Title: Effect of hematopoietic Ptbp1 deletion on the proteome of mouse preCFU-E erythroid progenitors

Erythroid-committed preCFU-E progenitors were sorted from the bone marrow of mice with hematopoietic deletion of Ptbp1 and from wild-type mice. PTBP1 is a splicing regulator that binds pyrimidine-rich RNA. Its loss in blood cells produces a condition resembling ribosomopathies, with reduced erythroid differentiation and protein synthesis.

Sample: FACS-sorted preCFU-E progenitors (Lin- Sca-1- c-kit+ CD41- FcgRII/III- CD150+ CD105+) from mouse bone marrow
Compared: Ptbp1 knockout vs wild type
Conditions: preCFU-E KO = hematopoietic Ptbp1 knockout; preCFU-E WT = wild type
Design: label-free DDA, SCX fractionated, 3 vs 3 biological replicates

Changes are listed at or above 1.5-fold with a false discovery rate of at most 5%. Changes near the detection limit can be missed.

Of 4265 proteins tested, 6 were higher and 8 lower in “preCFU-E KO” than in “preCFU-E WT”.

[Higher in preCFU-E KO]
Gvin1 — 5.3×, 3/3 agree
Rtn4 — 3.5×, 3/3 agree
Scin — 2.2×, 3/3 agree
Ptbp3 — 1.6×, 3/3 agree
Cenpv — 1.6×, 3/3 agree
Prpsap2 — 1.6×, 3/3 agree

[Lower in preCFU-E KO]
Ptbp1 — 19×, 3/3 agree
Flnb — 9×, 3/3 agree
Abhd14b — 6.5×, 3/3 agree
Ftl1 — 2.6×, 3/3 agree
Pgm2 — 2.5×, 3/3 agree
Siglec1 — 2.3×, 3/3 agree
Dtymk — 2×, 3/3 agree
Flna — 1.8×, 3/3 agree

Besides the loss of Ptbp1 itself, filamin B, ABHD14B, ferritin light chain and phosphopentomutase fall, and Ptbp3 and scinderin rise. These proteins change in the same direction in knockout preMegE progenitors. Sialoadhesin is a macrophage protein, so its decrease may partly reflect altered macrophage carryover in the sort.